## trm-2a, tRNA (uracil(54)-C(5))-methyltransferase in Caenorhabditis elegans [Q9N5L0]

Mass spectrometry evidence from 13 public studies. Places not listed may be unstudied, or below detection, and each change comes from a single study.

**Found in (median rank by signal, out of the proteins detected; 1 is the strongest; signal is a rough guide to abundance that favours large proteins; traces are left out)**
  adult worm	#750 of 2100 (1 study)
  whole animal	#1800 of 5000 (3 studies, 1400 to 2300)
  gonad	#1400 of 2700 (1 study)
  young adult	#2000 of 4900 (1 study)
  whole organism	#2100 of 4500 (5 studies, 1800 to 2400)

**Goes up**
  200 µg/mL silica nanoparticles vs water mock control — whole 4-day-old adult Caenorhabditis elegans EG1285 unc-47p::GFP GABAergic reporter worms — 1.6x (n=6)

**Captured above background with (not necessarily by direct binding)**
  GCN-1 pull-down vs N2 control — GFP-Trap pull-downs from Caenorhabditis elegans — quantified only in GCN-1 IP (n=3)
  Sip1 pull-down vs pre-immune serum control, at 37 °C — antiserum co-immunoprecipitations from lysate of mixed-stage Caenorhabditis elegans worms — 6.2x (n=3)
  Hsp16.2 pull-down vs pre-immune serum control, at 37 °C — antiserum co-immunoprecipitations from lysate of mixed-stage Caenorhabditis elegans worms — 6.4x (n=3)